== N6-Methyladenosine ==

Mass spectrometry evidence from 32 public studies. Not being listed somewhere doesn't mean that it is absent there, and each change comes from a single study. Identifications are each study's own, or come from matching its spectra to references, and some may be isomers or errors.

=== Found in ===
blood plasma (Homo sapiens) [7 studies]
blood serum (Homo sapiens) [4 studies]
urine (Homo sapiens) [4 studies]
feces (Homo sapiens) [2 studies]
blood serum (Mus musculus) [2 studies]
cecal contents (Mus musculus) [2 studies]
blood plasma (Canis lupus familiaris) [1 study]
blood serum (Homo sapiens with Plasmodium falciparum) [1 study]
liver (Homo sapiens) [1 study]
fallopian tube epithelial cells (Homo sapiens) [1 study]
ovarian cancer cells (Homo sapiens) [1 study]
cerebrospinal fluid (Homo sapiens) [1 study]
hindbrain (Mus musculus) [1 study]
lung (Mus musculus) [1 study]
feces (Mus musculus) [1 study]
cecum (Mus musculus) [1 study]
colon contents (Mus musculus) [1 study]
mid small intestine contents (Mus musculus) [1 study]
distal small intestine contents (Mus musculus) [1 study]
fruit (Phoenix dactylifera) [1 study]
hippocampus (Rattus norvegicus) [1 study]
cultured cells (Veillonella parvula) [1 study]
feces (microbial community with Homo sapiens) [1 study]

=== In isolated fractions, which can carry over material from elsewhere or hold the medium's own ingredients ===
cultured cells, mRNA-enriched RNA (Thermococcus sp. AM4) [1 study]
cultured cells, culture medium (Veillonella parvula) [1 study]

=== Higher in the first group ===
amoxicillin vs vehicle — luminal contents of the colon of C57BL/6 mice — 4x (n=5)

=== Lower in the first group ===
ozone vs air, both on control water — lung tissue of adult male C57BL/6J mice — 1.7x (n=8)